GNAQ (Guanine nucleotide-binding protein G(q) subunit alpha) in Equus caballus [A0A3Q2IAY3]

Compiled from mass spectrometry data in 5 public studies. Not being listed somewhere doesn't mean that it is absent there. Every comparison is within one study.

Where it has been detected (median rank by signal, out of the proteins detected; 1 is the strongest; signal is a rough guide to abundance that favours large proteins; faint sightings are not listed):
- common digital extensor tendon; no. 770 of 3800 (1 study)
- deep digital flexor tendon; no. 840 of 3900 (1 study)
- superficial digital flexor tendon; no. 920 of 4600 (1 study)
- myofibroblasts; no. 1100 of 3200 (1 study)
- endometrium; no. 880 of 2000 (1 study)
- articular cartilage; no. 1300 of 3000 (1 study)
- right atrium; no. 2000 of 4800 (1 study)
- left ventricle; no. 2100 of 4500 (1 study)
- right ventricle; no. 2200 of 4600 (1 study)
- left atrium; no. 2400 of 4500 (1 study)